== PALD1, Paladin in Homo sapiens ==

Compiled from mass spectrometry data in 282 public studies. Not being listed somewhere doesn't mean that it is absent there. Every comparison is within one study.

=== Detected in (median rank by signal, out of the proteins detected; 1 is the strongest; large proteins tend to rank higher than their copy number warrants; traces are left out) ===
dermal microvascular endothelial cells [no. 480 of 6500 (1 study)]
iPSC-derived microglia [no. 500 of 6500 (3 studies, 360 to 1300)]
jejunal enteroids [no. 570 of 6700 (1 study)]
liver sinusoidal endothelial cells [no. 750 of 6800 (1 study)]
NALM-6 cells [no. 980 of 8100 (1 study)]
colon organoids [no. 890 of 5400 (2 studies, 840 to 940)]
TEX cells [no. 1000 of 6800 (1 study)]
MUTZ-3 cells [no. 820 of 4200 (1 study)]
enteroids [no. 1100 of 6300 (1 study)]
intestinal epithelial cell monolayers [no. 1100 of 5500 (1 study)]
cardiac endothelial cells [no. 1400 of 8400 (1 study)]
SW480 and SW620 cells [no. 950 of 3700 (1 study)]
LS1034 cells [no. 1400 of 7900 (1 study)]
blood outgrowth endothelial cells [no. 1500 of 8300 (1 study)]
head and neck squamous cell carcinoma tumor [no. 1700 of 9200 (1 study)]
hESC-derived organoids [no. 1500 of 7200 (1 study)]
internal thoracic artery endothelial cells [no. 1100 of 3000 (1 study)]
SKM-1 cells [no. 1500 of 6000 (1 study)]
dermal lymphatic endothelial cells [no. 1400 of 4600 (1 study)]
SW620 cells [no. 1600 of 6500 (5 studies, 1500 to 1800)]
colorectal cancer organoids [no. 1600 of 6300 (2 studies, 1400 to 1900)]
LS180 cells [no. 2300 of 11000 (1 study)]
embryoid bodies [no. 2100 of 9500 (1 study)]
D283 Med cells [no. 2200 of 9600 (1 study)]
endothelial colony forming cells [no. 2100 of 8300 (1 study)]
hippocampus [no. 1700 of 5300 (1 study)]
glioblastoma tumor [no. 1300 of 3100 (1 study)]
OCI-Ly1 cells [no. 2200 of 7900 (1 study)]
cortical organoids [no. 1700 of 4800 (1 study)]
liver endothelial cells [no. 2300 of 8400 (1 study)]
HCT-15 cells [no. 1900 of 5400 (1 study)]
microglia [no. 2200 of 7200 (1 study)]
HUVEC [no. 2100 of 6000 (3 studies, 1100 to 3600)]
SW1463 cells [no. 2500 of 8600 (1 study)]
HEK293T cells (Homo sapiens with Severe acute respiratory syndrome coronavirus 2) [no. 2000 of 5200 (1 study)]
iPSC-derived macrophages [no. 2400 of 7200 (2 studies, 1900 to 2800)]
GSC456 glioblastoma stem cells [no. 2500 of 7000 (1 study)]
blastocyst [no. 2200 of 5800 (1 study)]
endothelial cells [no. 2000 of 4300 (1 study)]
MEL202 R625G-DEG cells [no. 2700 of 7900 (1 study)]
iPSC-derived endothelial cells [no. 2500 of 6700 (1 study)]
lentoid bodies [no. 2900 of 8700 (1 study)]
ME-1 cells [no. 2400 of 5800 (1 study)]
Ramos cells [no. 2400 of 5500 (4 studies, 1800 to 3000)]
prostate cancer organoids [no. 2700 of 7100 (1 study)]
aortic endothelial cells [no. 2600 of 6100 (2 studies, 360 to 4700)]
GP2d cells [no. 2600 of 6200 (1 study)]
HCT116 cells [no. 2800 of 6700 (19 studies, middle half 2300 to 3100)]
MM.1S cells [no. 2700 of 6100 (6 studies, 1800 to 2900)]
DLD-1 cells [no. 2400 of 4600 (7 studies, 920 to 3500)]
brain microvascular endothelial cells [no. 2400 of 4600 (2 studies, 2100 to 2800)]
KCNR cells [no. 3400 of 8700 (1 study)]
MIA PaCa-2 cells [no. 2800 of 6100 (8 studies, middle half 2500 to 3600)]
HEK293 Flp-In cells [no. 3300 of 8400 (1 study)]
pleura [no. 2700 of 5500 (1 study)]
LS174T cells [no. 2800 of 6000 (1 study)]
SW480 cells [no. 3000 of 6700 (8 studies, middle half 2100 to 3500)]
induced pluripotent stem cells [no. 3300 of 7800 (12 studies, middle half 3000 to 3800)]
Mast97 cells [no. 3500 of 8700 (1 study)]
iPS cells [no. 3200 of 7100 (2 studies, 2800 to 3500)]
hCMEC/D3 cells [no. 2100 of 3200 (1 study)]
A673 cells [no. 3000 of 6300 (1 study)]
U937 cells [no. 3200 of 7300 (1 study)]
KBM-7 cells [no. 3300 of 7500 (1 study)]
Flp-In T-REx 293 cells [no. 3500 of 8300 (1 study)]
NT2-D1 cells [no. 2700 of 5000 (1 study)]
OCI-AML3 cells [no. 2500 of 4300 (1 study)]
Flp-In 293 cells [no. 3400 of 7700 (1 study)]
embryonic stem cells [no. 3300 of 7200 (5 studies, 2300 to 4800)]
THP-1 cells [no. 3000 of 5900 (5 studies, 1800 to 4200)]
RKO cells [no. 3300 of 7000 (5 studies, 2700 to 3300)]
T2 cells [no. 2700 of 4700 (1 study)]
colon cancer cells [no. 3100 of 6100 (1 study)]
cultured cancer cells [no. 3600 of 8300 (1 study)]
lung endothelial cells [no. 3700 of 8500 (1 study)]
lung [no. 3100 of 5800 (5 studies, 1600 to 4500)]
JJN-3 cells [no. 3700 of 8400 (1 study)]
AsPC-1 cells [no. 3300 of 6700 (1 study)]
HEK293T cells [no. 3500 of 7200 (16 studies, middle half 3100 to 4000)]
HEK293 cells [no. 3500 of 7300 (19 studies, middle half 2600 to 4100)]
143B cells [no. 2800 of 4500 (1 study)]
HAP1 cells [no. 3600 of 7200 (7 studies, 2400 to 4100)]
Burkitt lymphoma tumor [no. 2900 of 4900 (1 study)]
umbilical vein endothelial cells [no. 3300 of 5900 (3 studies, 2900 to 3900)]
OE33 cells [no. 3200 of 5500 (1 study)]
HL-60 cells [no. 2900 of 4600 (2 studies, 2600 to 3200)]
colon goblet cells [no. 3600 of 6800 (1 study)]
HT-29 cells [no. 4000 of 8300 (4 studies, 500 to 4700)]
medulloblastoma [no. 3800 of 7700 (2 studies, 3500 to 4100)]
KM12L4a cells [no. 3300 of 5600 (1 study)]
NB1 cells [no. 4000 of 8300 (2 studies, 3700 to 4300)]
HPNE cells [no. 3100 of 4900 (1 study)]
iPSC-derived neurons [no. 4000 of 8200 (2 studies, 3500 to 4500)]
organotypic epidermis [no. 3600 of 6700 (1 study)]
prefrontal cortex [no. 4100 of 8500 (1 study)]
MAST109 cells [no. 4200 of 8700 (1 study)]
OVSAHO cells [no. 3200 of 5000 (1 study)]
iPSC-derived cardiomyocytes [no. 4200 of 8600 (2 studies, 3900 to 4600)]
medulloblastoma tumor [no. 4200 of 8300 (1 study)]
T-REx-293 cells [no. 3900 of 7100 (2 studies, 2600 to 5200)]
placenta barrier model [no. 3900 of 7000 (1 study)]
PLB-985 cells [no. 3600 of 5900 (1 study)]
breast tumor [no. 3600 of 5800 (2 studies, 3400 to 3800)]
SK-N-BE(2) cells [no. 3500 of 5600 (1 study)]
KM12SM cells [no. 3900 of 6700 (1 study)]
articular chondrocytes [no. 4100 of 7200 (1 study)]
patient-derived tumoroids [no. 3900 of 6600 (1 study)]
HMy2.C1R cells [no. 4200 of 7700 (1 study)]
AML cells [no. 3600 of 5700 (2 studies, 3100 to 4200)]
brain [no. 3700 of 5700 (2 studies, 3500 to 3800)]
Jurkat cells [no. 4000 of 6800 (9 studies, middle half 3500 to 4200)]
glioblastoma cells [no. 4100 of 6800 (2 studies, 3400 to 4700)]
kidney endothelial cells [no. 4500 of 8500 (1 study)]
substantia nigra [no. 3600 of 5200 (1 study)]
U2OS cells [no. 4400 of 7800 (6 studies, 4100 to 5000)]
1321N1 cells [no. 5200 of 11000 (1 study)]
SK-MEL-28 cells [no. 5200 of 11000 (1 study)]
cancer cell lines [no. 4100 of 6600 (1 study)]
Ishikawa cells [no. 4200 of 6800 (1 study)]
A549 cells [no. 4600 of 8100 (5 studies, 2300 to 5800)]
transplanted colon organoids [no. 4200 of 6700 (1 study)]
A2780 cells [no. 4100 of 6300 (2 studies, 2900 to 5200)]
OCI-AML2 cells [no. 4000 of 6100 (1 study)]
Ewing sarcoma xenograft tumors (Homo sapiens with Mus musculus) [no. 3800 of 5600 (1 study)]
BT-549 cells [no. 4400 of 7500 (1 study)]
SH-SY5Y cells [no. 5000 of 9400 (3 studies, 3600 to 6400)]
MEG-01 cells [no. 4500 of 7300 (2 studies, 4200 to 4800)]
PSN1 cells [no. 4900 of 8900 (1 study)]
KM12C cells [no. 4300 of 6800 (1 study)]
SD-1 cells [no. 4000 of 5700 (1 study)]
brain endothelial cells [no. 4900 of 8500 (1 study)]
A375 cells [no. 5000 of 9000 (1 study)]
cerebral organoids [no. 4600 of 7500 (3 studies, 3000 to 4600)]
liver metastasis [no. 4500 of 7000 (1 study)]
iPSC-derived neuronal cells [no. 4800 of 7600 (1 study)]
Huh7 cells [no. 5200 of 9000 (2 studies, 3700 to 6600)]
jejunal mucosa [no. 4400 of 6400 (1 study)]
293T cells [no. 4800 of 7600 (1 study)]
ovarian tumor [no. 4800 of 7300 (3 studies, 3600 to 5400)]
white matter [no. 4600 of 6900 (1 study)]
293T cells (Homo sapiens with Severe acute respiratory syndrome coronavirus 2) [no. 4900 of 7600 (1 study)]
SNU-C5 cells (Homo sapiens with Escherichia coli) [no. 5400 of 9100 (1 study)]
SNU-C5 cells [no. 5000 of 8000 (1 study)]
synovial membrane [no. 4700 of 7000 (1 study)]
iPSC-derived astrocytes (Homo sapiens with JC polyomavirus) [no. 5000 of 7600 (1 study)]
skin organoid epidermis [no. 4800 of 7100 (1 study)]
induced neurons [no. 5000 of 7600 (3 studies, 3400 to 5400)]
pancreatic tumor [no. 5300 of 8200 (2 studies, 4400 to 6200)]
NCI-H2030 cells [no. 5200 of 7900 (1 study)]
THP-1 macrophages [no. 4900 of 7100 (1 study)]
THP-1 macrophages (Homo sapiens with Vaccinia virus) [no. 5000 of 7200 (1 study)]
breast [no. 5000 of 7300 (1 study)]
A549 cells (Homo sapiens with Influenza A virus) [no. 5600 of 8800 (2 studies, 5500 to 5700)]
MDA-MB-231 cells [no. 5800 of 9400 (1 study)]
MDA-MB-468 cells [no. 6300 of 11000 (1 study)]
Merkel cell carcinoma xenograft tumor (Homo sapiens with Mus musculus) [no. 6400 of 11000 (1 study)]
LP-1 cells [no. 5600 of 8100 (1 study)]
NCI-H929 cells [no. 5800 of 8500 (1 study)]
colorectal tumor [no. 6400 of 10000 (1 study)]

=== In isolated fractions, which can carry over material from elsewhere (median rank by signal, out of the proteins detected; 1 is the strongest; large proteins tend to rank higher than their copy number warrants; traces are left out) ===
cerebral cortex, microvessels [no. 880 of 6100 (1 study)]

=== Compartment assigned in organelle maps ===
cytosol [U2OS cells, HEK293 cells]

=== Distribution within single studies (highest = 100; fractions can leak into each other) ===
pleura cancer cell lines 100, large intestine cancer cell lines 72, endometrium cancer cell lines 42, soft tissue cancer cell lines 35, down to central nervous system cancer cell lines 8
BT-549 cells 100, HCC70 cells 74, HCC1187 cells 62, SK-BR-3 cells 57, down to HCC1954 cells 40
SUM149PT cells 100, HCC38 cells 61, MDA-MB-157 cells 46, CAL-51 cells 35, down to MCF7 cells 27
HCC2157 cells 100, BT-549 cells 78, HCC1599 cells 53, MDA-MB-468 cells 40, down to SUM185PE cells 28
liver sinusoidal endothelial cells 100, Kupffer cells 7
induced pluripotent stem cells 100, RKO cells 65, HT-29 cells 53
embryonic stem cells 100, embryoid bodies 57, foreskin fibroblasts 38
SKM-1 cells 100, ME-1 cells 49, PLB-985 cells 19, OCI-AML2 cells 15, down to MM1 cells 1
SUP-B15 cells 100, NALL-1 cells 71, NALM-6 cells 70, COG-LL-402h cells 66, down to MOLT-16 cells 14
HCT116 cells 100, U2OS cells 52, HEK293T cells 49, RPE1 cells 31
MIA PaCa-2 cells 100, AsPC-1 cells 57
A549 cells 100, RKO cells 31, Jurkat cells 24, HEK293 cells 18, down to GAMG cells 5
fractions of HEK293T cells: REEP5-positive ER membrane vesicles 100, microsomes 61, whole 55

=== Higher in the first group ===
EBV infection (7 days) vs uninfected — primary B cells isolated from human peripheral blood and cultured — 1.5-fold (n=3)
development group (neonates and infants) vs children and adults — brain microvessels isolated from post-mortem human cortex — 2-fold (n=10)
ATP5MG-tFT expression vs no fusion protein — human HEK293 Flp-In T-REx cells — quantified only in ATP5MG-tFT (n=4)
ATP5PD knockout vs wild type — human HEK293T cells — 1.6-fold (n=3)
ATG12 knockout vs wild type — human H9 embryonic stem cell-derived induced neurons at day 20 of differentiation — 1.4-fold (n=4)
iPSC 201B7 vs parental dermal fibroblasts — human induced pluripotent stem cells 201B7 vs human dermal fibroblasts HDF1388 in culture — quantified only in iPSC (n=3)
DOT1L inhibitor plus EZH2 inhibitor vs DMSO — human OCI-Ly18 diffuse large B cell lymphoma cells — 2.6-fold (n=4)
late-stage vs early-stage model — bioprinted 3D vascularized placenta barrier tissue models made from primary human trophoblasts and stroma cells — 2.9-fold (n=3)
day 8 vs day 0 of neuronal induction, 2D culture — human ReNcell neural stem cells differentiated into neurons — 1.5-fold (n=2)
rosiglitazone vs DMSO (8 days) — in vitro differentiated human SGBS adipocytes — 3.2-fold (n=3)
10 µM TBBPS vs DMSO (8 days) — in vitro differentiated human SGBS adipocytes — 2.3-fold (n=4)
10 µM TCBPS vs DMSO (8 days) — in vitro differentiated human SGBS adipocytes — 2.6-fold (n=4)
SW620 vs SW480 cells — human SW620 colorectal adenocarcinoma cells vs human SW480 colorectal adenocarcinoma cells — 1.8-fold (n=3)

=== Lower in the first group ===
50 µM morphine (24 h) vs untreated — primary human brain microvascular endothelial cells grown in culture — 1.7-fold (n=3)
differentiated cells vs stem cells — differentiated epithelial cells of human colon organoids grown in vitro vs stem cells of human colon organoids grown in vitro — 2.4-fold (n=3)
interferon gamma (600 ng/ml, 48 h) vs DMSO vehicle control — colorectal cancer patient-derived organoid cells expanded in culture — 1.8-fold (n=3)
1% O2 vs 20% O2 for 7 days — primary human coronary artery endothelial cells cultured for 7 days — 1.7-fold (n=5)
cortical organoids (IDMA medium) vs undifferentiated iPSCs — 10-week cortical organoids differentiated from human induced pluripotent stem cells vs human induced pluripotent stem cells (UCLiOO017-A-1 line) — 24-fold (n=3)
cortical organoids (BrainPhys medium) vs undifferentiated iPSCs — 10-week cortical organoids differentiated from human induced pluripotent stem cells vs human induced pluripotent stem cells (UCLiOO017-A-1 line) — 16-fold (n=3)
covalent PIN1 inhibitor CL41 vs DMSO — cultured human cells — 1.3-fold (n=2)
embryoid bodies vs iPSCs — embryoid bodies differentiated from human hi12 iPSCs vs human hi12 induced pluripotent stem cells — 2.5-fold (n=3)
embryoid body differentiation vs undifferentiated stem cells — embryoid bodies differentiated from human H9 embryonic stem cells vs human H9 embryonic stem cells — 1.4-fold (n=3)
embryoid body differentiation vs undifferentiated stem cells — embryoid bodies differentiated from human HS980 embryonic stem cells vs human HS980 embryonic stem cells — 1.7-fold (n=3)
ATP5F1B knockout vs wild type — human HEK293 cells — 2.3-fold (n=3)
SDHA knockout vs control — human HEK293 cells — 2.6-fold (n=3)
ATPAF1, ATPAF2 and FMC1 triple knockout vs wild type — mitoplasts from human HEK293 cells — 2.1-fold (n=2)
chronic heat stress 39 °C for 1 day vs 37 °C, wild type — human HEK293T cells — 2.2-fold (n=3)
chronic heat stress 39 °C for 4 days vs 37 °C, Hsp90α knockout — human HEK293T cells — 1.9-fold (n=3)
venetoclax-azacitidine resistant subline vs parental — human HL-60 acute myeloid leukemia cells — 2.7-fold (n=4)
induced hepatocytes vs iPSCs, both control — induced hepatocytes differentiated from human iPSCs in culture vs human induced pluripotent stem cells — quantified only in iPSC control (n=5)
Ngn2-induced neurons (18 days) vs hiPSCs — human hiPSC-derived Ngn2-induced neurons vs human hiPSCs — 3-fold (n=2)
day 4 vs day 0 of neuronal differentiation — H9 human embryonic stem cells differentiating into induced neurons by NGN2 induction — 1.7-fold (n=2)
day 6 vs day 0 of neuronal differentiation — H9 human embryonic stem cells differentiating into induced neurons by NGN2 induction — 1.5-fold (n=2)
day 8 vs day 0 of neuronal differentiation — H9 human embryonic stem cells differentiating into induced neurons by NGN2 induction — 1.6-fold (n=2)
day 10 vs day 0 of neuronal differentiation — H9 human embryonic stem cells differentiating into induced neurons by NGN2 induction — 1.9-fold (n=2)
day 12 vs day 0 of neuronal differentiation — H9 human embryonic stem cells differentiating into induced neurons by NGN2 induction — 2.5-fold (n=2)
day 7 of neuronal induction vs undifferentiated iPSCs — human iPSC-derived cells carrying doxycycline-inducible NGN2, cultured feeder-free — 1.9-fold (n=3)
day 14 of neuronal induction vs undifferentiated iPSCs — human iPSC-derived cells carrying doxycycline-inducible NGN2, cultured feeder-free — 2-fold (n=3)
day 17 of differentiation vs day 0 — human induced pluripotent stem cells differentiated into keratinocytes in culture — 2.4-fold (n=5)
day 7 of neuronal differentiation vs undifferentiated iPSCs — human KOLF2.1J iPSCs differentiated into neurons in culture — 3-fold (n=5)
day 10 of neuronal differentiation vs undifferentiated iPSCs — human KOLF2.1J iPSCs differentiated into neurons in culture — 4.4-fold (n=5)
day 14 of neuronal differentiation vs undifferentiated iPSCs — human KOLF2.1J iPSCs differentiated into neurons in culture — 5.5-fold (n=5)
day 21 of neuronal differentiation vs undifferentiated iPSCs — human KOLF2.1J iPSCs differentiated into neurons in culture — 4.2-fold (n=5)
day 28 of neuronal differentiation vs undifferentiated iPSCs — human KOLF2.1J iPSCs differentiated into neurons in culture — 4-fold (n=5)
day 4 of differentiation vs day 0 iPSCs — human Ff-I01 iPSCs differentiated into hepatocyte-like cells in 2D culture — 1.8-fold (n=2)
day 7 of differentiation vs day 0 iPSCs — human Ff-I01 iPSCs differentiated into hepatocyte-like cells in 2D culture — 2.5-fold (n=3)
day 13 of differentiation vs day 0 iPSCs — human Ff-I01 iPSCs differentiated into hepatocyte-like cells in 2D culture — 2.1-fold (n=3)
day 17 of differentiation vs day 0 iPSCs — human Ff-I01 iPSCs differentiated into hepatocyte-like cells in 2D culture — 4.6-fold (n=2)
day 21 of differentiation vs day 0 iPSCs — human Ff-I01 iPSCs differentiated into hepatocyte-like cells in 2D culture — 5.1-fold (n=3)
basal-out suspension culture vs Matrigel culture, both in differentiation medium for 6 days — human jejunal enteroids derived from adult stem cells — 5.4-fold (n=4)
apical-out suspension culture vs Matrigel culture, both in differentiation medium for 6 days — human jejunal enteroids derived from adult stem cells — 24-fold (n=4)
day 15 of differentiation vs day 0, wild type — human LUHMES cells differentiated towards neurons in culture — 12-fold (n=3)
lung tumor vs normal tumor-adjacent tissue — lung tissue of non-small cell lung cancer patients — 2.1-fold (n=25)
CL1-5 cell line vs CL1-0 cell line — membrane proteins from human lung adenocarcinoma cell lines — quantified only in CL1-0 (n=3)
day 59 duct-like organoids vs day 13 pancreatic progenitors — pancreatic cells differentiated in vitro from human embryonic stem cell line HUES8 — 3.2-fold (n=3)
48 h after enzymatic dissociation vs undissociated monolayer — human induced pluripotent stem cell-derived retinal pigment epithelium monolayers — 1.3-fold (n=3)
8 days vs 0 min of differentiation — human pluripotent stem cells differentiating into cerebral organoids — 1.4-fold (n=4)
oxaliplatin vs untreated, both with scramble siRNA — human SW620 colorectal cancer cells — 14-fold (n=3)
oxaliplatin vs untreated, both with OGT knockdown — human SW620 colorectal cancer cells — quantified only in siOGT (n=3)
2% DMSO vs N2B27 medium without DMSO — human naive pluripotent stem cells differentiated in 2D culture toward trophectoderm — 1.8-fold

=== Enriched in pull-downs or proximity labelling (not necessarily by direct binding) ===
wild-type KRAS PhastID pull-down vs no-bait control — PhastID proximity-labeling streptavidin pull-downs from human A549 cells — quantified only in KRAS WT bait (n=3)
TOM20-miniTurbo BioID vs CPT1A-miniTurbo BioID control — streptavidin pull-downs of biotinylated proteins from human HCT116 cells expressing endogenous miniTurbo fusions — 2.5-fold (n=2)
BirA*-FLAG-HDLBP induced (doxycycline) vs uninduced, both with biotin — streptavidin pull-downs of biotinylated proteins from human HEK293 Flp-In T-REx cells carrying BirA*-FLAG-HDLBP — quantified only in HDLBP BioID (n=2)
HA-miniTurboID-DPP9 S730A pull-down vs cells without bait, both with thapsigargin — streptavidin pull-downs of biotinylated proteins from human HEK293 DPP9 knockout Flp-In T-REx cells — 21-fold (n=2)
TRMT112-BirA* pull-down vs BirA* alone — BioID streptavidin pull-downs from human HEK293T cells — 4.7-fold (n=5)
TRMT112-BirA* pull-down vs eGFP-BirA* — BioID streptavidin pull-downs from human HEK293T cells — 3.4-fold (n=5)
POU5F1B-HA pull-down vs GFP control — anti-HA pull-downs from human HT29 colorectal cancer cells with doxycycline-induced transgene — quantified only in HT29 POU5F1B (n=3)
UltraID-MALT1 wild type vs UltraID-P2A-MALT1 control — streptavidin pull-downs of biotin-labelled proteins from MALT1-knockout Jurkat cells reconstituted with UltraID constructs — 6.5-fold (n=3)

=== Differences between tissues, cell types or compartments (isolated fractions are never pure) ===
late vs early endosomes, infected without amphotericin B — Homo sapiens A549 cells — 1.8-fold higher (n=3)
isolated cerebral vessels vs bulk cortical tissue — cortical brain tissue of healthy adult humans — 4.8-fold higher (n=4)
supermeres vs extracellular vesicle pellet, 3D culture — conditioned medium of human DiFi colorectal cancer cells — 10-fold lower (n=3)
foreskin fibroblasts vs H9 embryonic stem cells — Homo sapiens — 2.4-fold lower (n=3)
foreskin fibroblasts vs HS980 embryonic stem cells — Homo sapiens — 2.6-fold lower (n=3)
HCT116 vs HCT15 cells, both with BSA vehicle — Homo sapiens — 1.7-fold lower (n=6)
HT-29 cells vs iPSCs — Homo sapiens — 1.9-fold lower (n=3)
100,000 g pellet vs 10,000 g pellet — extracellular vesicles from conditioned medium of human Jurkat cells — 1.6-fold higher (n=3)
RKO cells vs iPSCs — Homo sapiens — 1.5-fold lower (n=3)
small extracellular vesicles vs cell lysate — human SW620 colorectal cancer cells — 3-fold higher (n=3)
large extracellular vesicles vs cell lysate — human SW620 colorectal cancer cells — 3.6-fold higher (n=3)
small membrane-bound remnants vs cell lysate — human SW620 colorectal cancer cells — 2.2-fold higher (n=3)

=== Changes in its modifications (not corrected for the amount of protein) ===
S34 phosphorylation (Q9ULE6): additional 10% serum (10 min) vs untreated — human SU-DHL-4 cells — 7.2-fold lower (n=4)
S34 and/or S37 phosphorylation (Q9ULE6): Salmonella infection (30 min) vs uninfected — human HCT116 cells — 3.6-fold higher (n=3)
S34 and/or S37 phosphorylation (Q9ULE6): Salmonella infection (2 h) vs uninfected — human HCT116 cells — 2.5-fold higher (n=3)